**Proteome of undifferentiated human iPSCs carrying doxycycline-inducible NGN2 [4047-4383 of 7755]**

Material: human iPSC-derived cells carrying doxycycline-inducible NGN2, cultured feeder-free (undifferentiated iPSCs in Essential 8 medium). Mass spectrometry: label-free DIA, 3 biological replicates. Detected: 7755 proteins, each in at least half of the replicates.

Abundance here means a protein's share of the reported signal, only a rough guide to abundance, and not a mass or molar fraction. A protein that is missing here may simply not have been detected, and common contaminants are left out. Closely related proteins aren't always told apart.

| rank | symbol | protein name | abundance (ppm) |
| --- | --- | --- | --- |
| 4047 | GOLIM4 | Golgi integral membrane protein 4 | 18 |
| 4048 | MMP25 | Matrix metalloproteinase-25 | 18 |
| 4049 | SYNE1 | Nesprin-1 | 18 |
| 4050 | NAA30 | N-alpha-acetyltransferase 30 | 18 |
| 4051 | NUMBL | Numb-like protein | 18 |
| 4052 | CSNK1G3 | Casein kinase I isoform gamma-3 | 18 |
| 4053 | ARL5B | ADP-ribosylation factor-like protein 5B | 18 |
| 4054 | TCEAL4 | Transcription elongation factor A protein-like 4 | 18 |
| 4055 | EIPR1 | EARP and GARP complex-interacting protein 1 | 18 |
| 4056 | STAMBP | STAM-binding protein | 18 |
| 4057 | RARS2 | Probable arginine--tRNA ligase, mitochondrial | 18 |
| 4058 | NF1 | Neurofibromin | 18 |
| 4059 | IREB2 | Iron-responsive element-binding protein 2 | 18 |
| 4060 | PDXK | Pyridoxal kinase | 18 |
| 4061 | SLIT1 | Slit homolog 1 protein | 18 |
| 4062 | GET1 | Guided entry of tail-anchored proteins factor 1 | 18 |
| 4063 | FBXO7 | F-box only protein 7 | 18 |
| 4064 | GINS2 | DNA replication complex GINS protein PSF2 | 18 |
| 4065 | C5orf22 | UPF0489 protein C5orf22 | 18 |
| 4066 | NAPRT | Nicotinate phosphoribosyltransferase | 18 |
| 4067 | LAMB2 | Laminin subunit beta-2 | 18 |
| 4068 | RTN4IP1 | NAD(P)H oxidoreductase RTN4IP1, mitochondrial | 18 |
| 4069 | UBR2 | E3 ubiquitin-protein ligase UBR2 | 18 |
| 4070 | CRYZL1 | Quinone oxidoreductase-like protein 1 | 18 |
| 4071 | OTUD4 | OTU domain-containing protein 4 | 18 |
| 4072 | ATG3 | Ubiquitin-like-conjugating enzyme ATG3 | 18 |
| 4073 | TM9SF1 | Transmembrane 9 superfamily member 1 | 18 |
| 4074 | CHPF | Chondroitin sulfate synthase 2 | 18 |
| 4075 | CWC27 | Spliceosome-associated protein CWC27 homolog | 18 |
| 4076 | DLGAP4 | Disks large-associated protein 4 | 18 |
| 4077 | OBI1 | ORC ubiquitin ligase 1 | 18 |
| 4078 | VPS41 | Vacuolar protein sorting-associated protein 41 homolog | 18 |
| 4079 | CEP43 | Centrosomal protein 43 | 18 |
| 4080 | HDAC6 | Protein deacetylase HDAC6 | 18 |
| 4081 | GCLM | Glutamate--cysteine ligase regulatory subunit | 18 |
| 4082 | SAMD1 | Sterile alpha motif domain-containing protein 1 | 18 |
| 4083 | NT5DC3 | 5'-nucleotidase domain-containing protein 3 | 18 |
| 4084 | VKORC1L1 | Vitamin K epoxide reductase complex subunit 1-like protein 1 | 18 |
| 4085 | CDK5 | Cyclin-dependent kinase 5 | 18 |
| 4086 | CMIP | C-Maf-inducing protein | 18 |
| 4087 | ESS2 | Splicing factor ESS-2 homolog | 18 |
| 4088 | UQCC3 | Ubiquinol-cytochrome-c reductase complex assembly factor 3 | 18 |
| 4089 | SLC38A5 | Sodium-coupled neutral amino acid transporter 5 | 18 |
| 4090 | SRCAP | Helicase SRCAP | 18 |
| 4091 | CDK12 | Cyclin-dependent kinase 12 | 18 |
| 4092 | RUFY2 | RUN and FYVE domain-containing protein 2 | 18 |
| 4093 | CHML | Rab proteins geranylgeranyltransferase component A 2 | 18 |
| 4094 | C6orf120 | UPF0669 protein C6orf120 | 18 |
| 4095 | NSMCE4A | Non-structural maintenance of chromosomes element 4 homolog A | 18 |
| 4096 | NAV2 | Neuron navigator 2 | 18 |
| 4097 | DUS3L | tRNA-dihydrouridine(47) synthase [NAD(P)(+)]-like | 18 |
| 4098 | RETREG2 | Reticulophagy regulator 2 | 18 |
| 4099 | XXYLT1 | Xyloside xylosyltransferase 1 | 18 |
| 4100 | DNAJB14 | DnaJ homolog subfamily B member 14 | 18 |
| 4101 | TRIR | Telomerase RNA component interacting RNase | 18 |
| 4102 | SETDB1 | Histone-lysine N-methyltransferase SETDB1 | 18 |
| 4103 | GYG1 | Glycogenin-1 | 18 |
| 4104 | DCBLD2 | Discoidin, CUB and LCCL domain-containing protein 2 | 18 |
| 4105 | KSR1 | Kinase suppressor of Ras 1 | 18 |
| 4106 | KMT2D | Histone-lysine N-methyltransferase 2D | 18 |
| 4107 | MRPL48 | Large ribosomal subunit protein mL48 | 18 |
| 4108 | IMPACT | Protein IMPACT | 18 |
| 4109 | NSD3 | Histone-lysine N-methyltransferase NSD3 | 18 |
| 4110 | ARMCX3 | Armadillo repeat-containing X-linked protein 3 | 18 |
| 4111 | LAMA5 | Laminin subunit alpha-5 | 18 |
| 4112 | ROR2 | Tyrosine-protein kinase transmembrane receptor ROR2 | 18 |
| 4113 | MAN1B1 | Endoplasmic reticulum mannosyl-oligosaccharide 1,2-alpha-mannosidase | 18 |
| 4114 | ANAPC4 | Anaphase-promoting complex subunit 4 | 18 |
| 4115 | DR1 | Protein Dr1 | 18 |
| 4116 | SVIL | Supervillin | 18 |
| 4117 | ATRN | Attractin | 18 |
| 4118 | FKRP | Ribitol 5-phosphate transferase FKRP | 18 |
| 4119 | TRAPPC13 | Trafficking protein particle complex subunit 13 | 18 |
| 4120 | POLG2 | DNA polymerase subunit gamma-2 | 18 |
| 4121 | CXXC1 | CXXC-type zinc finger protein 1 | 18 |
| 4122 | GRIPAP1 | GRIP1-associated protein 1 | 18 |
| 4123 | SPC25 | Kinetochore protein Spc25 | 18 |
| 4124 | FMR1 | Fragile X messenger ribonucleoprotein 1 | 18 |
| 4125 | TBC1D4 | TBC1 domain family member 4 | 18 |
| 4126 | AFG2B | ATPase family gene 2 protein homolog B | 18 |
| 4127 | NDUFA11 | NADH dehydrogenase [ubiquinone] 1 alpha subcomplex subunit 11 | 18 |
| 4128 | NAB1 | NGFI-A-binding protein 1 | 18 |
| 4129 | RRAGB | Ras-related GTP-binding protein B | 18 |
| 4130 | GNAQ | Guanine nucleotide-binding protein G(q) subunit alpha | 18 |
| 4131 | TRMT61B | tRNA (adenine(58)-N(1))-methyltransferase, mitochondrial | 18 |
| 4132 | ZNHIT2 | Zinc finger HIT domain-containing protein 2 | 18 |
| 4133 | ARHGAP12 | Rho GTPase-activating protein 12 | 18 |
| 4134 | MED20 | Mediator of RNA polymerase II transcription subunit 20 | 18 |
| 4135 | ATG16L1 | Autophagy-related protein 16-1 | 18 |
| 4136 | B3GNT7 | UDP-GlcNAc:betaGal beta-1,3-N-acetylglucosaminyltransferase 7 | 18 |
| 4137 | KRT7 | Keratin, type II cytoskeletal 7 | 18 |
| 4138 | THADA | tRNA (32-2'-O)-methyltransferase regulator THADA | 18 |
| 4139 | ANKS1A | Ankyrin repeat and SAM domain-containing protein 1A | 18 |
| 4140 | AFF4 | AF4/FMR2 family member 4 | 18 |
| 4141 | AGPAT5 | 1-acyl-sn-glycerol-3-phosphate acyltransferase epsilon | 17 |
| 4142 | DLG3 | Disks large homolog 3 | 17 |
| 4143 | OBSL1 | Obscurin-like protein 1 | 17 |
| 4144 | AGPAT4 | 1-acyl-sn-glycerol-3-phosphate acyltransferase delta | 17 |
| 4145 | OSTF1 | Osteoclast-stimulating factor 1 | 17 |
| 4146 | CENPV | Centromere protein V | 17 |
| 4147 | LGALSL | Galectin-related protein | 17 |
| 4148 | GPCPD1 | Glycerophosphocholine phosphodiesterase GPCPD1 | 17 |
| 4149 | FBXO21 | F-box only protein 21 | 17 |
| 4150 | STX17 | Syntaxin-17 | 17 |
| 4151 | ERI1 | 3'-5' exoribonuclease 1 | 17 |
| 4152 | FAHD1 | Oxaloacetate tautomerase FAHD1, mitochondrial | 17 |
| 4153 | LUC7L3 | Luc7-like protein 3 | 17 |
| 4154 | HYCC1 | Hyccin | 17 |
| 4155 | ALG5 | Dolichyl-phosphate beta-glucosyltransferase | 17 |
| 4156 | RAD51AP1 | RAD51-associated protein 1 | 17 |
| 4157 | BCL7C | B-cell CLL/lymphoma 7 protein family member C | 17 |
| 4158 | HDHD3 | Haloacid dehalogenase-like hydrolase domain-containing protein 3 | 17 |
| 4159 | FUT11 | GDP-fucose protein O-fucosyltransferase 4 | 17 |
| 4160 | KDM5C | Lysine-specific demethylase 5C | 17 |
| 4161 | ALG11 | GDP-Man:Man(3)GlcNAc(2)-PP-Dol alpha-1,2-mannosyltransferase | 17 |
| 4162 | PIMREG | Protein PIMREG | 17 |
| 4163 | ABCB8 | Mitochondrial potassium channel ATP-binding subunit | 17 |
| 4164 | ARSB | Arylsulfatase B | 17 |
| 4165 | SCML2 | Sex comb on midleg-like protein 2 | 17 |
| 4166 | NECAP1 | Adaptin ear-binding coat-associated protein 1 | 17 |
| 4167 | RBBP9 | Serine hydrolase RBBP9 | 17 |
| 4168 | KDM2B | Lysine-specific demethylase 2B | 17 |
| 4169 | FOXK1 | Forkhead box protein K1 | 17 |
| 4170 | XIAP | E3 ubiquitin-protein ligase XIAP | 17 |
| 4171 | DERPC | Decreased expression in renal and prostate cancer protein | 17 |
| 4172 | OCRL | Inositol polyphosphate 5-phosphatase OCRL | 17 |
| 4173 | ARHGAP35 | Rho GTPase-activating protein 35 | 17 |
| 4174 | MED16 | Mediator of RNA polymerase II transcription subunit 16 | 17 |
| 4175 | ZNG1B/ZNG1A | Zinc-regulated GTPase metalloprotein activator 1B | 17 |
| 4176 | FLYWCH2 | FLYWCH family member 2 | 17 |
| 4177 | RIOK1 | Serine/threonine-protein kinase RIO1 | 17 |
| 4178 | ITGA3 | Integrin alpha-3 | 17 |
| 4179 | BUD23 | 18S rRNA (guanine-N(7))-methyltransferase | 17 |
| 4180 | ATR | Serine/threonine-protein kinase ATR | 17 |
| 4181 | IKBKB | Inhibitor of nuclear factor kappa-B kinase subunit beta | 17 |
| 4182 | SPINT2 | Kunitz-type protease inhibitor 2 | 17 |
| 4183 | TDP1 | Tyrosyl-DNA phosphodiesterase 1 | 17 |
| 4184 | KIF18B | Kinesin-like protein KIF18B | 17 |
| 4185 | RUSF1 | RUS family member 1 | 17 |
| 4186 | HECTD3 | E3 ubiquitin-protein ligase HECTD3 | 17 |
| 4187 | NAGLU | Alpha-N-acetylglucosaminidase | 17 |
| 4188 | TASOR | Protein TASOR | 17 |
| 4189 | TSPAN14 | Tetraspanin-14 | 17 |
| 4190 | SGF29 | SAGA-associated factor 29 | 17 |
| 4191 | COQ9 | Ubiquinone biosynthesis protein COQ9, mitochondrial | 17 |
| 4192 | BABAM2 | BRISC and BRCA1-A complex member 2 | 17 |
| 4193 | GNPAT | Dihydroxyacetone phosphate acyltransferase | 17 |
| 4194 | SELENOT | Thioredoxin reductase-like selenoprotein T | 17 |
| 4195 | CNPY4 | Protein canopy homolog 4 | 17 |
| 4196 | SPINDOC | Spindlin interactor and repressor of chromatin-binding protein | 17 |
| 4197 | TTC38 | Tetratricopeptide repeat protein 38 | 17 |
| 4198 | MAPRE3 | Microtubule-associated protein RP/EB family member 3 | 17 |
| 4199 | COG7 | Conserved oligomeric Golgi complex subunit 7 | 17 |
| 4200 | UGT8 | 2-hydroxyacylsphingosine 1-beta-galactosyltransferase | 17 |
| 4201 | METTL2A | tRNA N(3)-cytidine methyltransferase METTL2A | 17 |
| 4202 | FBLIM1 | Filamin-binding LIM protein 1 | 17 |
| 4203 | EPHB1 | Ephrin type-B receptor 1 | 17 |
| 4204 | MED22 | Mediator of RNA polymerase II transcription subunit 22 | 17 |
| 4205 | RAB4B | Ras-related protein Rab-4B | 17 |
| 4206 | WDR13 | WD repeat-containing protein 13 | 17 |
| 4207 | MTFR2 | Mitochondrial fission regulator 2 | 17 |
| 4208 | PCF11 | Pre-mRNA cleavage complex 2 protein Pcf11 | 17 |
| 4209 | MED24 | Mediator of RNA polymerase II transcription subunit 24 | 17 |
| 4210 | DPCD | Protein DPCD | 17 |
| 4211 | FZD7 | Frizzled-7 | 17 |
| 4212 | MCAT | Malonyl-CoA-acyl carrier protein transacylase, mitochondrial | 17 |
| 4213 | GBA2 | Non-lysosomal glucosylceramidase | 17 |
| 4214 | KIAA1671 | Uncharacterized protein KIAA1671 | 17 |
| 4215 | SYVN1 | E3 ubiquitin-protein ligase synoviolin | 17 |
| 4216 | FNBP4 | Formin-binding protein 4 | 17 |
| 4217 | NOVA1 | RNA-binding protein Nova-1 | 17 |
| 4218 | NOL4L | Nucleolar protein 4-like | 17 |
| 4219 | PSMG3 | Proteasome assembly chaperone 3 | 17 |
| 4220 | ATP2B4 | Plasma membrane calcium-transporting ATPase 4 | 17 |
| 4221 | DPY19L3 | Protein C-mannosyl-transferase DPY19L3 | 17 |
| 4222 | DERA | Deoxyribose-phosphate aldolase | 17 |
| 4223 | PHRF1 | PHD and RING finger domain-containing protein 1 | 17 |
| 4224 | NKIRAS2 | NF-kappa-B inhibitor-interacting Ras-like protein 2 | 17 |
| 4225 | SLC25A19 | Mitochondrial thiamine pyrophosphate carrier | 17 |
| 4226 | PDXP | Chronophin | 17 |
| 4227 | MLLT1 | Protein ENL | 17 |
| 4228 | GLUL | Glutamine synthetase | 17 |
| 4229 | CDH3 | Cadherin-3 | 17 |
| 4230 | FDX1 | Adrenodoxin, mitochondrial | 17 |
| 4231 | POP7 | Ribonuclease P protein subunit p20 | 17 |
| 4232 | UBE2J1 | Ubiquitin-conjugating enzyme E2 J1 | 16 |
| 4233 | LGALS1 | Galectin-1 | 16 |
| 4234 | ACSL6 | Long-chain-fatty-acid--CoA ligase 6 | 16 |
| 4235 | CLNS1A | Methylosome subunit pICln | 16 |
| 4236 | SNTB1 | Beta-1-syntrophin | 16 |
| 4237 | LCLAT1 | Lysocardiolipin acyltransferase 1 | 16 |
| 4238 | NFYA | Nuclear transcription factor Y subunit alpha | 16 |
| 4239 | FBXO30 | F-box only protein 30 | 16 |
| 4240 | INTS6 | Integrator complex subunit 6 | 16 |
| 4241 | CEMIP2 | Cell surface hyaluronidase CEMIP2 | 16 |
| 4242 | MTMR9 | Myotubularin-related protein 9 | 16 |
| 4243 | STK38L | Serine/threonine-protein kinase 38-like | 16 |
| 4244 | PTPRD | Receptor-type tyrosine-protein phosphatase delta | 16 |
| 4245 | GRB10 | Growth factor receptor-bound protein 10 | 16 |
| 4246 | FXN | Frataxin, mitochondrial | 16 |
| 4247 | HSPG2 | Basement membrane-specific heparan sulfate proteoglycan core protein | 16 |
| 4248 | TAF5 | Transcription initiation factor TFIID subunit 5 | 16 |
| 4249 | RPL26L1 | Ribosomal protein uL24-like | 16 |
| 4250 | FRG1 | Protein FRG1 | 16 |
| 4251 | SURF2 | Surfeit locus protein 2 | 16 |
| 4252 | APH1A | Gamma-secretase subunit APH-1A | 16 |
| 4253 | LRRC57 | Leucine-rich repeat-containing protein 57 | 16 |
| 4254 | CHM | Rab proteins geranylgeranyltransferase component A 1 | 16 |
| 4255 | CDK5RAP1 | Mitochondrial tRNA methylthiotransferase CDK5RAP1 | 16 |
| 4256 | HIRA | Protein HIRA | 16 |
| 4257 | NAA16 | N-alpha-acetyltransferase 16, NatA auxiliary subunit | 16 |
| 4258 | ORMDL2 | ORM1-like protein 2 | 16 |
| 4259 | RTKN | Rhotekin | 16 |
| 4260 | RNASEH2B | Ribonuclease H2 subunit B | 16 |
| 4261 | SNIP1 | Smad nuclear-interacting protein 1 | 16 |
| 4262 | FOXK2 | Forkhead box protein K2 | 16 |
| 4263 | SEL1L | Protein sel-1 homolog 1 | 16 |
| 4264 | STARD3 | StAR-related lipid transfer protein 3 | 16 |
| 4265 | CWF19L2 | CWF19-like protein 2 | 16 |
| 4266 | RUSC1 | AP-4 complex accessory subunit RUSC1 | 16 |
| 4267 | INTS12 | Integrator complex subunit 12 | 16 |
| 4268 | COG6 | Conserved oligomeric Golgi complex subunit 6 | 16 |
| 4269 | DIS3L2 | DIS3-like exonuclease 2 | 16 |
| 4270 | ANKHD1 | Ankyrin repeat and KH domain-containing protein 1 | 16 |
| 4271 | LRRC42 | Leucine-rich repeat-containing protein 42 | 16 |
| 4272 | DERL2 | Derlin-2 | 16 |
| 4273 | EXOC8 | Exocyst complex component 8 | 16 |
| 4274 | GAMT | Guanidinoacetate N-methyltransferase | 16 |
| 4275 | CLSPN | Claspin | 16 |
| 4276 | RAD51 | DNA repair protein RAD51 homolog 1 | 16 |
| 4277 | MRM2 | rRNA methyltransferase 2, mitochondrial | 16 |
| 4278 | ABLIM1 | Actin-binding LIM protein 1 | 16 |
| 4279 | MYO5A | Unconventional myosin-Va | 16 |
| 4280 | SS18 | Protein SSXT | 16 |
| 4281 | IFRD2 | Interferon-related developmental regulator 2 | 16 |
| 4282 | FASTKD1 | FAST kinase domain-containing protein 1, mitochondrial | 16 |
| 4283 | SHC1 | SHC-transforming protein 1 | 16 |
| 4284 | MEN1 | Menin | 16 |
| 4285 | CRLF3 | Cytokine receptor-like factor 3 | 16 |
| 4286 | POLG | DNA polymerase subunit gamma-1 | 16 |
| 4287 | ATP2C1 | Calcium-transporting ATPase type 2C member 1 | 16 |
| 4288 | MTMR1 | Phosphatidylinositol-3-phosphate phosphatase MTMR1 | 16 |
| 4289 | MGST3 | Glutathione S-transferase 3, mitochondrial | 16 |
| 4290 | TDRP | Testis development-related protein | 16 |
| 4291 | TGFBR1 | TGF-beta receptor type-1 | 16 |
| 4292 | MTMR14 | Phosphatidylinositol-3,5-bisphosphate 3-phosphatase MTMR14 | 16 |
| 4293 | RRAGA | Ras-related GTP-binding protein A | 16 |
| 4294 | PIP4K2A | Phosphatidylinositol 5-phosphate 4-kinase type-2 alpha | 16 |
| 4295 | EIF1AD | Probable RNA-binding protein EIF1AD | 16 |
| 4296 | ZNF22 | Zinc finger protein 22 | 16 |
| 4297 | ANKRD28 | Serine/threonine-protein phosphatase 6 regulatory ankyrin repeat subunit A | 16 |
| 4298 | VEZT | Vezatin | 16 |
| 4299 | SPPL2B | Signal peptide peptidase-like 2B | 16 |
| 4300 | ACTR8 | Actin-related protein 8 | 16 |
| 4301 | GGPS1 | Geranylgeranyl pyrophosphate synthase | 16 |
| 4302 | GSE1 | Genetic suppressor element 1 | 16 |
| 4303 | GPR50 | Melatonin-related receptor | 16 |
| 4304 | CAT | Catalase | 16 |
| 4305 | SATB2 | DNA-binding protein SATB2 | 16 |
| 4306 | FHOD1 | FH1/FH2 domain-containing protein 1 | 16 |
| 4307 | PARP4 | Protein mono-ADP-ribosyltransferase PARP4 | 16 |
| 4308 | UNC119 | Protein unc-119 homolog A | 16 |
| 4309 | BRPF3 | Bromodomain and PHD finger-containing protein 3 | 16 |
| 4310 | GID8 | Glucose-induced degradation protein 8 homolog | 16 |
| 4311 | EMSY | BRCA2-interacting transcriptional repressor EMSY | 16 |
| 4312 | LZTFL1 | Leucine zipper transcription factor-like protein 1 | 16 |
| 4313 | PSMG4 | Proteasome assembly chaperone 4 | 16 |
| 4314 | TRAPPC8 | Trafficking protein particle complex subunit 8 | 16 |
| 4315 | FNTB | Protein farnesyltransferase subunit beta | 16 |
| 4316 | RPUSD4 | Pseudouridylate synthase RPUSD4, mitochondrial | 16 |
| 4317 | TERF1 | Telomeric repeat-binding factor 1 | 16 |
| 4318 | INF2 | Inverted formin-2 | 16 |
| 4319 | NAXE | NAD(P)H-hydrate epimerase | 16 |
| 4320 | KIAA1217 | Sickle tail protein homolog | 16 |
| 4321 | COPS7B | COP9 signalosome complex subunit 7b | 16 |
| 4322 | HSCB | Iron-sulfur cluster co-chaperone protein HscB | 16 |
| 4323 | SFN | 14-3-3 protein sigma | 16 |
| 4324 | CAMLG | Guided entry of tail-anchored proteins factor CAMLG | 16 |
| 4325 | HAUS8 | HAUS augmin-like complex subunit 8 | 16 |
| 4326 | RAB5B | Ras-related protein Rab-5B | 16 |
| 4327 | XRN1 | 5'-3' exoribonuclease 1 | 16 |
| 4328 | PUDP | Pseudouridine-5'-phosphatase | 16 |
| 4329 | WASH3P/WASH2P | Putative WAS protein family homolog 3 | 16 |
| 4330 | MED19 | Mediator of RNA polymerase II transcription subunit 19 | 16 |
| 4331 | PTCD1 | Pentatricopeptide repeat-containing protein 1, mitochondrial | 16 |
| 4332 | NEPRO | Nucleolus and neural progenitor protein | 15 |
| 4333 | BCAR1 | Breast cancer anti-estrogen resistance protein 1 | 15 |
| 4334 | PRKCB | Protein kinase C beta type | 15 |
| 4335 | MTIF2 | Translation initiation factor IF-2, mitochondrial | 15 |
| 4336 | MICU2 | Calcium uptake protein 2, mitochondrial | 15 |
| 4337 | NKTR | NK-tumor recognition protein | 15 |
| 4338 | PDE5A | cGMP-specific 3',5'-cyclic phosphodiesterase | 15 |
| 4339 | TTC19 | Tetratricopeptide repeat protein 19, mitochondrial | 15 |
| 4340 | AP4S1 | AP-4 complex subunit sigma-1 | 15 |
| 4341 | GMEB1 | Glucocorticoid modulatory element-binding protein 1 | 15 |
| 4342 | USP19 | Ubiquitin carboxyl-terminal hydrolase 19 | 15 |
| 4343 | DPF3 | Zinc finger protein DPF3 | 15 |
| 4344 | ALKBH4 | Alpha-ketoglutarate-dependent dioxygenase alkB homolog 4 | 15 |
| 4345 | POLR3F | DNA-directed RNA polymerase III subunit RPC6 | 15 |
| 4346 | PHF14 | PHD finger protein 14 | 15 |
| 4347 | MAZ | Myc-associated zinc finger protein | 15 |
| 4348 | PLCH1 | 1-phosphatidylinositol 4,5-bisphosphate phosphodiesterase eta-1 | 15 |
| 4349 | BLM | RecQ-like DNA helicase BLM | 15 |
| 4350 | SELENOO | Protein adenylyltransferase SelO, mitochondrial | 15 |
| 4351 | NR2F6 | Nuclear receptor subfamily 2 group F member 6 | 15 |
| 4352 | CTSL | Procathepsin L | 15 |
| 4353 | CERS2 | Ceramide synthase 2 | 15 |
| 4354 | COX15 | Heme A synthase COX15 | 15 |
| 4355 | MED30 | Mediator of RNA polymerase II transcription subunit 30 | 15 |
| 4356 | ERC2 | ERC protein 2 | 15 |
| 4357 | SKP2 | S-phase kinase-associated protein 2 | 15 |
| 4358 | CASTOR2 | Cytosolic arginine sensor for mTORC1 subunit 2 | 15 |
| 4359 | JARID2 | Protein Jumonji | 15 |
| 4360 | ZFAND1 | AN1-type zinc finger protein 1 | 15 |
| 4361 | CDK7 | Cyclin-dependent kinase 7 | 15 |
| 4362 | YTHDF2 | YTH domain-containing family protein 2 | 15 |
| 4363 | DCK | Deoxycytidine kinase | 15 |
| 4364 | NISCH | Nischarin | 15 |
| 4365 | UBXN6 | UBX domain-containing protein 6 | 15 |
| 4366 | FBXL18 | F-box/LRR-repeat protein 18 | 15 |
| 4367 | AP1M2 | AP-1 complex subunit mu-2 | 15 |
| 4368 | INTS14 | Integrator complex subunit 14 | 15 |
| 4369 | PROM1 | Prominin-1 | 15 |
| 4370 | KLF16 | Krueppel-like factor 16 | 15 |
| 4371 | SMAP1 | Stromal membrane-associated protein 1 | 15 |
| 4372 | EDIL3 | EGF-like repeat and discoidin I-like domain-containing protein 3 | 15 |
| 4373 | COG2 | Conserved oligomeric Golgi complex subunit 2 | 15 |
| 4374 | MGRN1 | E3 ubiquitin-protein ligase MGRN1 | 15 |
| 4375 | CCNH | Cyclin-H | 15 |
| 4376 | ATF2 | Cyclic AMP-dependent transcription factor ATF-2 | 15 |
| 4377 | CA14 | Carbonic anhydrase 14 | 15 |
| 4378 | NSUN4 | 5-cytosine rRNA methyltransferase NSUN4 | 15 |
| 4379 | SDCBP | Syntenin-1 | 15 |
| 4380 | COMMD4 | COMM domain-containing protein 4 | 15 |
| 4381 | STEAP3 | Metalloreductase STEAP3 | 15 |
| 4382 | MTFR1L | Mitochondrial fission regulator 1-like | 15 |
| 4383 | MRS2 | Magnesium transporter MRS2 homolog, mitochondrial | 15 |